# VSTM2B V-set and transmembrane domain-containing protein 2B in Homo sapiens [A6NLU5]

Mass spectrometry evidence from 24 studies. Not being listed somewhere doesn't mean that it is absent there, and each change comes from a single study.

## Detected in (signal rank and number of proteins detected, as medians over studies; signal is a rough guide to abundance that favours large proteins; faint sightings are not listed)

* cerebrospinal fluid  rank 350 of 820 (22 studies, middle half 260 to 430)
* aqueous humor  rank 490 of 1500 (2 studies, 430 to 550)

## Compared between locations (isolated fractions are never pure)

* extracellular vesicles vs input CSF [Homo sapiens cerebrospinal fluid]: 10-fold lower (n=2, technical repeats)